Title: Putative transcriptional regulator (PA14_26760), Pseudomonas aeruginosa [A0A0H2ZCW6]

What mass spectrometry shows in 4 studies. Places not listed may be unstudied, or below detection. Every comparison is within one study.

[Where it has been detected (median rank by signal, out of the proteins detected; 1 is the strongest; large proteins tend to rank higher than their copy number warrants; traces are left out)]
cultured cells; rank 1600 of 2800 (3 studies, 1100 to 1700)

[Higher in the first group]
Pseudomonas aeruginosa PA14 liquid cultures; 3 h vs 1 h of growth: 1.5-fold (n=4)

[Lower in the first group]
Pseudomonas aeruginosa UCBPP-PA14 cells in MOPS minimal medium; nutrient-replete growth vs 48 h nitrogen starvation: 2.3-fold (n=4)